Title: Equus caballus Rab interacting lysosomal protein-like 1 (RILPL1) [ENSECAP00000004624]

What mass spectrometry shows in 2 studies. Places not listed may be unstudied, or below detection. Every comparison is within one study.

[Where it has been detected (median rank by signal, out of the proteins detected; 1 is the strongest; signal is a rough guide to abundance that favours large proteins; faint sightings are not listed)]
• left atrium — no. 2800 of 4500 (1 study)
• right atrium — no. 2900 of 4800 (1 study)
• left ventricle — no. 2900 of 4500 (1 study)
• right ventricle — no. 3100 of 4600 (1 study)
• superficial digital flexor tendon — no. 3100 of 4600 (1 study)